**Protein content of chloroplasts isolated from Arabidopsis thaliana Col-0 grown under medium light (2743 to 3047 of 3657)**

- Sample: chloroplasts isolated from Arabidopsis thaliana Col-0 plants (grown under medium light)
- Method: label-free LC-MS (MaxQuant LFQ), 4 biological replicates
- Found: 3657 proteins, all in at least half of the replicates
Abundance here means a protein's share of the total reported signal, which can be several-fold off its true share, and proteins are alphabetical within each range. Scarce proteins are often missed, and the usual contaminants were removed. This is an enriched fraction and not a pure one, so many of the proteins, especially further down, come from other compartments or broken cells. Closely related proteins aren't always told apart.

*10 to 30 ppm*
id	protein name	annotated in
3BETAHSD/D1	3beta-hydroxysteroid-dehydrogenase/decarboxylase isoform 1	endoplasmic reticulum
ABCI11	ABC transporter I family member 11, chloroplastic	plastid and chloroplast
ACA8	Calcium-transporting ATPase 8, plasma membrane-type	cell membrane
ACH2	Acyl-CoA hydrolase 2	peroxisome
ACO1	Aconitate hydratase 1	cytoplasm and mitochondrion
ADT3/ADT6	Arogenate dehydratase 3, chloroplastic	plastid and chloroplast
AHL14	AT-hook motif nuclear-localized protein 14	nucleus
ALA1	Phospholipid-transporting ATPase 1	endoplasmic reticulum and cell membrane
ALDH2B7	Aldehyde dehydrogenase family 2 member B7, mitochondrial	mitochondrion
ALPHA-ADR	AP-2 complex subunit alpha-1	membrane and coated pit
ALS	Acetolactate synthase, chloroplastic	plastid and chloroplast
ALT3/ALT2/ALT1	Acyl-acyl carrier protein thioesterase ATL3, chloroplastic	plastid and chloroplast
AOR	NADPH-dependent alkenal/one oxidoreductase, chloroplastic	plastid and chloroplast
APG	GDSL esterase/lipase APG	secreted
APL2	Glucose-1-phosphate adenylyltransferase large subunit 2, chloroplastic	plastid and chloroplast
APM1	Aminopeptidase M1	membrane and microsome membrane
APY1	Apyrase 1	Golgi and membrane
ARA1	L-arabinokinase	membrane
ARASP2	Probable membrane metalloprotease ARASP2, chloroplastic	plastid and chloroplast
ASP2	Aspartate aminotransferase, cytoplasmic isozyme 1	cytoplasm
At1g01970	Pentatricopeptide repeat-containing protein At1g01970	
At1g03370	C2 and GRAM domain-containing protein At1g03370	membrane
AT1G07990	SIT4 phosphatase-associated family protein	
AT1G11480	eukaryotic translation initiation factor-like protein	
At1g12930	ARM repeat superfamily protein	
AT1G14710	hydroxyproline-rich glycoprotein family protein	
At1g20760	Calcium-binding EF hand family protein	
AT1G22850	SNARE associated Golgi protein family	
AT1G25260.1	Ribosomal protein L10 family protein	
AT1G29250.1	Alba DNA/RNA-binding protein	
AT1G29350	RNA polymerase II degradation factor-like protein (DUF1296)	
AT1G29850	Programmed Cell Death protein 5	
AT1G50120.1	immunoglobulin	
At1g52590	DCC family protein At1g52590, chloroplastic	plastid and chloroplast
AT1G53120	RNA-binding S4 domain-containing protein	
At1g53430/At1g53440	Probable LRR receptor-like serine/threonine-protein kinase At1g53430	membrane
AT1G66520	pigment defective 194	
At1g67360	REF/SRPP-like protein At1g67360	
AT1G67890.3		
AT1G69510	cAMP-regulated phosphoprotein 19-related protein	
AT1G72480	Lung seven transmembrane receptor family protein	
AT1G74910.2	KONJAC 1	
At1g75220	Sugar transporter ERD6-like 6	membrane
At1g79390	centrosomal protein	
At1g80930	MIF4G domain-containing protein / MA3 domain-containing protein	
AT2G03640	Nuclear transport factor 2 (NTF2) family protein with RNA binding (RRM-RBD-RNP motifs) domain-containing protein	
AT2G16660	Major facilitator superfamily protein	
At2g19870	tRNA/rRNA methyltransferase (SpoU) family protein	
At2g26730	Probable inactive receptor kinase At2g26730	membrane
At2g28450	Zinc finger CCCH domain-containing protein 24	
At2g32450	Uncharacterized TPR repeat-containing protein At2g32450	
AT2G32500	Stress responsive alpha-beta barrel domain protein	
At2g34357	ARM repeat superfamily protein	
AT2G38840	Guanylate-binding family protein	
AT2G39080	EMBRYO DEFECTIVE 2799	
At2g39270	Probable adenylate kinase 6, chloroplastic	plastid and chloroplast
AT2G40800	import inner membrane translocase subunit	
At2g47250	Probable pre-mRNA-splicing factor ATP-dependent RNA helicase DEAH3	
AT3G01800	Ribosome recycling factor	
At3g02650	Small ribosomal subunit protein mS80 (rPPR6)	mitochondrion
At3g02710	ARM repeat superfamily protein	
AT3G03010	Peptidyl-tRNA hydrolase II (PTH2) family protein	
At3g03070	NADH dehydrogenase [ubiquinone] iron-sulfur protein 6, mitochondrial	mitochondrion
AT3G04830	Protein prenylyltransferase superfamily protein	
At3g05070	Cwf18 pre-mRNA splicing factor	
At3g05280	Integral membrane Yip1 family protein	
At3g05500	REF/SRPP-like protein At3g05500	
AT3G05760	C2H2 and C2HC zinc fingers superfamily protein	
At3g06610	DNA-binding enhancer protein-like protein	
At3g07660	flocculation protein (DUF1296)	
AT3G12685	Acid phosphatase/vanadium-dependent haloperoxidase-related protein	
At3g13150	Pentatricopeptide repeat-containing protein At3g13150	
AT3G13180.1	NOL1/NOP2/sun family protein / antitermination NusB domain-containing protein	
AT3G13670.1	Protein kinase family protein	
AT3G13990	dentin sialophosphoprotein%2C putative (DUF1296)	
AT3G15351	P53/DNA damage-regulated protein	
AT3G18860	transducin family protein / WD-40 repeat family protein	
AT3G22220	hAT transposon superfamily	
At3g22520	spindle assembly abnormal protein	
At3g26580	Tetratricopeptide repeat (TPR)-like superfamily protein	
AT3G28720	transmembrane protein	
AT3G47910	Ubiquitin carboxyl-terminal hydrolase-related protein	
AT3G51580	transmembrane protein	
At3g59040	Pentatricopeptide repeat-containing protein At3g59040	
AT4G09750	NAD(P)-binding Rossmann-fold superfamily protein	
At4g11790	Pleckstrin homology (PH) domain superfamily protein	
AT4G24270	EMBRYO DEFECTIVE 140	
AT4G24810	Protein kinase superfamily protein	
AT4G25290	DNA photolyase	
At4g28200	U3 small nucleolar RNA-associated-like protein	
AT4G31210	DNA topoisomerase%2C type IA%2C core	
At4g33760	Aspartate--tRNA ligase, chloroplastic/mitochondrial	plastid and chloroplast
AT4G37190	plasma membrane%2C autoregulation-binding site%2C misato segment II%2C myosin-like%2C tubulin/FtsZ protein	
AT5G01650	Tautomerase/MIF superfamily protein	
AT5G04440	RAP release 2%2C galactose-binding-like domain protein%2C putative (DUF1997)	
AT5G05570	transducin family protein / WD-40 repeat family protein	
AT5G06260.2	TLD-domain containing nucleolar protein	
AT5G10730	NAD(P)-binding Rossmann-fold superfamily protein	
At5g11240	Nuclear Glucose-responsive WD40 protein1	
AT5G11500	coiled-coil protein	
AT5G11700	ephrin type-B receptor	
At5g12410	THUMP domain-containing protein	
At5g14430	Probable methyltransferase PMT9	Golgi
At5g45950	GDSL esterase/lipase At5g45950	secreted
At5g48480	Uncharacterized protein At5g48480	
AT5G55530	Calcium-dependent lipid-binding (CaLB domain) family protein	
At5g58770	Dehydrodolichyl diphosphate synthase 2	
AT5G59480	Haloacid dehalogenase-like hydrolase (HAD) superfamily protein	
AT5G61240	Leucine-rich repeat (LRR) family protein	
AT5G63050.2	embryo defective 2759	
B'DELTA	Serine/threonine protein phosphatase 2A 55 kDa regulatory subunit B' delta isoform	cytoplasm
B'GAMMA	Serine/threonine protein phosphatase 2A 59 kDa regulatory subunit B' gamma isoform	cytoplasm and cytosol
B3GALT12	Probable beta-1,3-galactosyltransferase 12	Golgi
BBD1	Bifunctional nuclease 1	nucleus
BCAT4	Methionine aminotransferase BCAT4	cytoplasm
BCE2	Lipoamide acyltransferase component of branched-chain alpha-keto acid dehydrogenase complex, mitochondrial	mitochondrion
BHP	Serine/threonine-protein kinase 12	cytoplasm and cytosol
BIO2	Biotin synthase, mitochondrial	mitochondrion
CAD9	Probable cinnamyl alcohol dehydrogenase 9	
CALS12	Callose synthase 12	cell membrane
CAX1	Vacuolar cation/proton exchanger 1	vacuole
CBSCBSPB1	CBS domain-containing protein CBSCBSPB1	membrane
CBSX2	CBS domain-containing protein CBSX2, chloroplastic	plastid and chloroplast
CCR4-1	Carbon catabolite repressor protein 4 homolog 1	nucleus and cytoplasm
CDKF-1	Cyclin-dependent kinase F-1	
CITRX	Thioredoxin-like protein CITRX, chloroplastic	plastid and chloroplast
COIL	Coilin	nucleus and cajal body
COV1/LCV1	Protein CONTINUOUS VASCULAR RING 1	membrane
CPK29	Calcium-dependent protein kinase 29	membrane
CPK5/CPK26/CPK6	Calcium-dependent protein kinase 5	membrane
CPK9/CPK33	Calcium-dependent protein kinase 9	cell membrane
CPSF73-I	Cleavage and polyadenylation specificity factor subunit 3-I	nucleus
CPX1	Coproporphyrinogen-III oxidase 1, chloroplastic	plastid and chloroplast
CRR41	Protein CHLORORESPIRATORY REDUCTION 41, chloroplastic	plastid and chloroplast
CRWN4/BCAT5	Protein CROWDED NUCLEI 4	nucleus and nucleoplasm
CSN4	COP9 signalosome complex subunit 4	cytoplasm and nucleus
CSN7	COP9 signalosome complex subunit 7	cytoplasm and nucleus
CUL3A/CUL3B	Cullin-3A	
CYP18-4	Peptidyl-prolyl cis-trans isomerase CYP18-4	cytoplasm
CYP21-1	Peptidyl-prolyl cis-trans isomerase CYP21-1	endoplasmic reticulum
CYP71B26	Cytochrome P450 71B26	membrane
CYSTM8/PCC1	Protein CYSTEINE-RICH TRANSMEMBRANE MODULE 8	membrane and nucleus
DAPB1/DAPB2	4-hydroxy-tetrahydrodipicolinate reductase 1, chloroplastic	plastid and chloroplast
DEGP9	Protease Do-like 9	nucleus
DEK4	DEK domain-containing chromatin-associated protein 4	nucleus and nucleolus
DF1	Trihelix transcription factor DF1	nucleus
DRT102	DNA damage-repair/toleration protein DRT102	
DRT112	Plastocyanin major isoform, chloroplastic	plastid and chloroplast
DXR	1-deoxy-D-xylulose 5-phosphate reductoisomerase, chloroplastic	plastid and chloroplast
DYW7	Pentatricopeptide repeat-containing protein At1g19720	
EDD1	Glycine--tRNA ligase, chloroplastic/mitochondrial 2	plastid and chloroplast
EIF2A	Eukaryotic translation initiation factor 2 subunit alpha	cytoplasm and cytosol
EMB506	Ankyrin repeat domain-containing protein EMB506, chloroplastic	plastid and chloroplast
EXO84B	Exocyst complex component EXO84B	cytoplasm and cytosol
FKBP20-1	Peptidyl-prolyl cis-trans isomerase FKBP20-1	
FKBP42	Peptidyl-prolyl cis-trans isomerase FKBP42	cell membrane and vacuole
FLK	Flowering locus K homology domain	nucleus and cytoplasm
FPP4	Filament-like plant protein 4	
FTCD-L	Formiminotransferase cyclodeaminase-like protein	Golgi
FTSH10	ATP-dependent zinc metalloprotease FTSH 10, mitochondrial	mitochondrion
FTSZ2-2	Cell division protein FtsZ homolog 2-2, chloroplastic	plastid and chloroplast
GATA	Glutamyl-tRNA(Gln) amidotransferase subunit A, chloroplastic/mitochondrial	mitochondrion and plastid
GC2	Golgin candidate 2	Golgi
GC5	Golgin candidate 5	Golgi and cytoplasm
GCD1	Small ribosomal subunit protein mS75	mitochondrion
GLN1-1/GLN1-4	Glutamine synthetase cytosolic isozyme 1-1	cytoplasm
GLUTRBP	Glutamyl-tRNA reductase-binding protein, chloroplastic	plastid and chloroplast
GRXS12	Monothiol glutaredoxin-S12, chloroplastic	plastid and chloroplast
GSTU18	Glutathione S-transferase U18	cytoplasm and cytosol
HAG1	Histone acetyltransferase GCN5	nucleus
HCF107	Protein high chlorophyll fluorescent 107	plastid and chloroplast
HEMB1	Delta-aminolevulinic acid dehydratase 1, chloroplastic	plastid and chloroplast
HINT1	Adenylylsulfatase HINT1	peroxisome and plastid
HISN8	Histidinol dehydrogenase, chloroplastic	plastid and chloroplast
HMGB5	High mobility group B protein 5	nucleus
HOS1	E3 ubiquitin-protein ligase HOS1	nucleus and cytoplasm
IQD28	Protein IQ-DOMAIN 28	nucleus and cytoplasm
ISCA	Iron-sulfur assembly protein IscA, chloroplastic	plastid and chloroplast
IVD	Isovaleryl-CoA dehydrogenase, mitochondrial	mitochondrion
JAC1	J domain-containing protein required for chloroplast accumulation response 1	cytoplasm
JAL5	Jacalin-related lectin 5	
KING1	SNF1-related protein kinase regulatory subunit gamma-1	mitochondrion
KOC1	Protein KINASE OF THE OUTER CHLOROPLAST MEMBRANE 1	plastid and chloroplast
KPHMT1	3-methyl-2-oxobutanoate hydroxymethyltransferase 1, mitochondrial	mitochondrion
LACS7	Long chain acyl-CoA synthetase 7, peroxisomal	peroxisome
LCKB2	Sphingoid long-chain bases kinase 2, mitochondrial	mitochondrion
LCMT1	Leucine carboxyl methyltransferase 1 homolog	cytoplasm and membrane
LECRK41	L-type lectin-domain containing receptor kinase IV.1	membrane
LIF2	Heterogeneous nuclear ribonucleoprotein Q	nucleus and cytoplasm
LOX6	Lipoxygenase 6, chloroplastic	plastid and chloroplast
LPR2	Multicopper oxidase LPR2	endoplasmic reticulum
MIP2	MAG2-interacting protein 2	endoplasmic reticulum
MPT2	Mitochondrial phosphate carrier protein 2, mitochondrial	mitochondrion
MTN1	5'-methylthioadenosine nucleosidase	
MTR4	DExH-box ATP-dependent RNA helicase DExH9	nucleus and nucleolus
MTV1	Protein MODIFIED TRANSPORT TO THE VACUOLE 1	Golgi and cytoplasmic vesicle
NADK2	NAD kinase 2, chloroplastic	plastid and chloroplast
neoAT1G18360.11		
neoAT1G80770.41	pigment defective 318	
neoAT3G24200.21	FAD/NAD(P)-binding oxidoreductase family protein	
neoAT5G13420.11	transaldolase 2	
neoAT5G14030.41	translocon-associated protein beta (TRAPB) family protein	
neoAT5G22460.31	alpha/beta-Hydrolases superfamily protein	
neoAT5G50100.11		
NFD3	Small ribosomal subunit protein uS11m	mitochondrion
NRPA1	DNA-directed RNA polymerase I subunit 1	nucleus
NRPB3	DNA-directed RNA polymerases II, IV and V subunit 3	nucleus
NUG2	Nuclear/nucleolar GTPase 2	nucleus and nucleolus
NUP160	Nuclear pore complex protein NUP160	nucleus and nuclear pore complex
NUP205	Nuclear pore complex protein NUP205	nucleus and nuclear pore complex
NUP50B	Nuclear pore complex protein NUP50B	nucleus and nucleoplasm
OEP24A	Outer envelope pore protein 24A, chloroplastic	plastid and etioplast membrane
OS9	Protein OS-9 homolog	endoplasmic reticulum
OVA9	Glutamine--tRNA ligase, cytoplasmic	cytoplasm and cytosol
OXA1	Mitochondrial inner membrane protein OXA1	mitochondrion
PAD1/PAD2	Proteasome subunit alpha type-7-A	cytoplasm and nucleus
PAO5	Probable polyamine oxidase 5	cytoplasm
PAP5	Probable plastid-lipid-associated protein 5, chloroplastic	plastid and chloroplast
PDAT1	Phospholipid:diacylglycerol acyltransferase 1	membrane
PDIL5-2	Protein disulfide-isomerase 5-2	membrane
PDS5C	Sister chromatid cohesion protein PDS5 homolog C	nucleus
PER31	Peroxidase 31	secreted
PEX22	Peroxisome biogenesis protein 22	peroxisome
PFP-BETA2	Pyrophosphate--fructose 6-phosphate 1-phosphotransferase subunit beta 2	cytoplasm
PGD2	6-phosphogluconate dehydrogenase, decarboxylating 2	cytoplasm and cytosol
PGL2	Probable 6-phosphogluconolactonase 2	cytoplasm and cytosol
PHOX1	Protein PHOX1	cytoplasmic vesicle membrane
PHYB	Phytochrome B	cytoplasm and nucleus
PIRL4	Plant intracellular Ras-group-related LRR protein 4	
PKP2	Plastidial pyruvate kinase 2	plastid and chloroplast
PME61	Probable pectinesterase/pectinesterase inhibitor 61	membrane
POT13	Potassium transporter 13	cell membrane
PP2AB1	Serine/threonine protein phosphatase 2A 55 kDa regulatory subunit B alpha isoform	
PPC6-1	Probable protein phosphatase 2C 33	
PPCS1	Phosphopantothenate--cysteine ligase 1	
PRORP1	Proteinaceous RNase P 1, chloroplastic/mitochondrial	mitochondrion and plastid
PRP40A	Pre-mRNA-processing protein 40A	nucleus
PSB27-2	Photosystem II D1 precursor processing protein PSB27-H2, chloroplastic	plastid and chloroplast
PVA13	Vesicle-associated protein 1-3	endoplasmic reticulum
PVA42/PVA43	Vesicle-associated protein 4-2	
PXN	Peroxisomal nicotinamide adenine dinucleotide carrier	glyoxysome membrane
RABF2B/RABF2A	Ras-related protein RABF2b	early endosome membrane and endosome membrane
RBOHD	Respiratory burst oxidase homolog protein D	membrane
RD29A	Low-temperature-induced 78 kDa protein	cytoplasm
RER6	Protein RETICULATA-RELATED 6, chloroplastic	plastid and chloroplast
RH18	DEAD-box ATP-dependent RNA helicase 18	
RH21	DEAD-box ATP-dependent RNA helicase 21	cytoplasm and nucleus
RIBA3	Monofunctional riboflavin biosynthesis protein RIBA 3, chloroplastic	plastid and chloroplast
RLF	Cytochrome b5 domain-containing protein RLF	cytoplasm and cytosol
RNU1	U1 small nuclear ribonucleoprotein 70 kDa	nucleus and nucleoplasm
RPI4	Probable ribose-5-phosphate isomerase 4, chloroplastic	plastid and chloroplast
RPL19B	Large ribosomal subunit protein eL19z	
RPN3B	26S proteasome non-ATPase regulatory subunit 3 homolog B	
RPP1A	Large ribosomal subunit protein P1w	
RPT2	Root phototropism protein 2	
SAE2	SUMO-activating enzyme subunit 2	nucleus
SAL1	3'(2'),5'-bisphosphate nucleotidase 1	
SCC3	Sister-chromatid cohesion protein 3	nucleus and chromosome
SEC24C	Protein transport protein SEC24 C	cytoplasmic vesicle and copii-coated vesicle membrane
SH3P2	SH3 domain-containing protein 2	cytoplasm and cytoplasmic vesicle
SIS8	Probable serine/threonine-protein kinase SIS8	nucleus
SMG7	Nonsense-mediated mRNA decay factor SMG7	cytoplasm and p-body
SNX2B	Sorting nexin 2B	cytoplasm and endosome membrane
SPK1	Guanine nucleotide exchange factor SPIKE 1	cytoplasm and endoplasmic reticulum
SPT16	FACT complex subunit SPT16	nucleus and chromosome
SRF7	Protein STRUBBELIG-RECEPTOR FAMILY 7	membrane
SS3	Starch synthase 3, chloroplastic/amyloplastic	plastid and chloroplast
SSL3	Protein STRICTOSIDINE SYNTHASE-LIKE 3	vacuole
STA1	Protein STABILIZED1	nucleus and cajal body
SUN2	SUN domain-containing protein 2	nucleus and cytoplasm
SWI3B	SWI/SNF complex subunit SWI3B	nucleus
SWI3D	SWI/SNF complex subunit SWI3D	nucleus
SYP122	Syntaxin-122	membrane
SYP61	Syntaxin-61	Golgi and prevacuolar compartment membrane
SYT5	Synaptotagmin-5	membrane
TFIIS	Transcription elongation factor TFIIS	nucleus
THRRS	Threonine--tRNA ligase, mitochondrial 1	mitochondrion and cytoplasm
TIC	Protein TIME FOR COFFEE	nucleus
TMN1	Transmembrane 9 superfamily member 1	endosome membrane and Golgi
TOC132	Translocase of chloroplast 132, chloroplastic	plastid and chloroplast
TOL5	TOM1-like protein 5	cytoplasm and membrane
TOR	Serine/threonine-protein kinase TOR	cytoplasm and nucleus
TRM112A	Multifunctional methyltransferase subunit TRM112 homolog A	
TTM1	Inorganic pyrophosphatase TTM1	mitochondrion
U1A	U1 small nuclear ribonucleoprotein A	nucleus and nucleolus
U2B''	U2 small nuclear ribonucleoprotein B''	nucleus and cajal body
UBP2	Ubiquitin carboxyl-terminal hydrolase 2	
UEV1B	Ubiquitin-conjugating enzyme E2 variant 1B	
UGT74D1	UDP-glycosyltransferase 74D1	
UMK1	Probable UMP-CMP kinase 1	cytoplasm and nucleus
UPF2	Regulator of nonsense transcripts UPF2	nucleus and nucleolus
UPL1	E3 ubiquitin-protein ligase UPL1	
UTR6	CMP-sialic acid transporter 3	Golgi
VAC14	Protein VAC14 homolog	cytoplasm and vacuole
VCR	Varicose-related protein	cytoplasm and p-body
VHA-a1	V-type proton ATPase subunit a1	vacuole and Golgi
VIP5	Protein RTF1 homolog	nucleus
VIR	Protein virilizer homolog	nucleus and nucleoplasm
VPS34	Phosphatidylinositol 3-kinase VPS34	
WHY2	Single-stranded DNA-binding protein WHY2, mitochondrial	mitochondrion
WNK1	Serine/threonine-protein kinase WNK1	
WRKY1	WRKY transcription factor 1	nucleus
XK2	Xylulose kinase 2	cytoplasm
XXT1/XXT2	Xyloglucan 6-xylosyltransferase 1	Golgi
YIP4B/YIP4A	Protein YIP4b	Golgi